Os01g0712700 (cytidine deaminase) in Oryza sativa

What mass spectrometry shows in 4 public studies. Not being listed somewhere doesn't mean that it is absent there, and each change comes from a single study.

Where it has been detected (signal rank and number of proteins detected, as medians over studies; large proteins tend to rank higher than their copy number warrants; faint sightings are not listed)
leaf: rank 2000 of 7500 (3 studies, 1200 to 4100)
shoot (Oryza sativa with Rhizoctonia solani): rank 1700 of 4300 (1 study)
shoot: rank 1700 of 4300 (1 study)

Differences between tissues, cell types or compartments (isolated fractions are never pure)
seed vs leaf — Oryza sativa — 7.4× lower (n=3)